# Arabidopsis thaliana ALDH5F1, Succinate-semialdehyde dehydrogenase, mitochondrial

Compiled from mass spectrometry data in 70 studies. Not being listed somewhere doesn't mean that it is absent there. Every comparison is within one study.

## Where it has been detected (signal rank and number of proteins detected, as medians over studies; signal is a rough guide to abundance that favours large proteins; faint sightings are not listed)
  leaf epidermis (Arabidopsis thaliana with Fusarium graminearum) [#240 of 3600 (1 study)]
  leaf epidermis [#300 of 3700 (1 study)]
  cell suspension culture [#410 of 4800 (1 study)]
  seed [#450 of 1400 (3 studies, 400 to 690)]
  cultured cells [#720 of 3500 (3 studies, 380 to 830)]
  root [#900 of 4800 (7 studies, 460 to 2000)]
  leaf [#660 of 2500 (15 studies, middle half 530 to 900)]
  dry seed [#690 of 2800 (1 study)]
  whole plant [#910 of 4600 (5 studies, 670 to 2200)]
  phyllosphere (Methylobacterium extorquens with Arabidopsis thaliana) [#660 of 2200 (1 study)]
  seedling [#900 of 4000 (19 studies, middle half 790 to 1000)]
  shoot [#910 of 4100 (6 studies, 400 to 1600)]
  seedling (Arabidopsis thaliana with Actinacidiphila bryophytorum) [#770 of 2400 (1 study)]
  seedling (Arabidopsis thaliana with Actinacidiphila cocklensis) [#830 of 2400 (1 study)]
  rosette [#960 of 3100 (4 studies, 630 to 1100)]
  leaf trichomes [#640 of 940 (1 study)]
  mature pollen [#2000 of 3700 (1 study)]

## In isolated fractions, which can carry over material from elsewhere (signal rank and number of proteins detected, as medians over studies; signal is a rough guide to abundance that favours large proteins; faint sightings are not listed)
  pollen, mitochondria [#80 of 880 (1 study)]
  leaf, soluble fraction [#160 of 790 (1 study)]
  hypocotyl, cytosol [#370 of 2900 (1 study)]
  leaf, thylakoid membranes [#310 of 1100 (1 study)]
  seed, polysomes [#720 of 5300 (1 study)]
  seed, monosomes [#820 of 6300 (1 study)]
  leaf apoplast, apoplastic fluid [#480 of 1800 (1 study)]
  leaf apoplast, apoplastic fluid (Arabidopsis thaliana with Albugo laibachii) [#520 of 2000 (1 study)]
  cell suspension culture, soluble fraction [#980 of 6000 (1 study)]

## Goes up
  Cvi-0 vs Col-0, imbibed seeds, monosomal fraction, in seeds of Arabidopsis thaliana accession Cvi-0 vs seeds of Arabidopsis thaliana accession Col-0: 3.5× (n=3)
  Cvi-0 vs Col-0, imbibed seeds, polysomal fraction, in seeds of Arabidopsis thaliana accession Cvi-0 vs seeds of Arabidopsis thaliana accession Col-0: 3.6× (n=3)
  var1-1 mutant vs wild type, under cold stress at 12 °C, in whole Arabidopsis thaliana plants: 1.7× (n=3)

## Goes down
  cold (5 °C, 7 days) at low light vs 20 °C at standard light, both with dexamethasone, in leaves of hydroponically grown Arabidopsis thaliana plants carrying dexamethasone-inducible Agrobacterium ipt (DEX:IPT): 1.8×
  48 h vs 26 h after imbibition, in seeds of Arabidopsis thaliana Col-0: 2.4× (n=3)
  var1-1 mutant vs wild type, at 22 °C, in whole Arabidopsis thaliana plants: 1.8× (n=3)

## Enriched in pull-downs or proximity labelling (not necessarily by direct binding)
  IMTACT affinity-purified vs crude mitochondrial fraction, flower buds, in mitochondria from flower buds of Arabidopsis thaliana expressing the IMTACT construct: 2.8× (n=4)
  MTF BirA mitochondrial pull-down vs wild-type control pull-down, in streptavidin pull-downs of mitochondria from Arabidopsis thaliana root cell cultures: 2.7× (n=3)
  mRACE pull-down of MTF-labelled mitochondria vs wild-type negative control, root cultures, in mRACE affinity purifications from Arabidopsis thaliana root cultures: 2.9× (n=3)
  mRACE pull-down of MTF-labelled mitochondria vs wild-type negative control, seedlings, in mRACE affinity purifications from seedlings of Arabidopsis thaliana: 4× (n=4)
  Turbo-FMT pull-down vs Turbo-YFP pull-down, in streptavidin pull-downs of biotinylated proteins from Arabidopsis thaliana seedlings: quantified only in Turbo-FMT (n=3)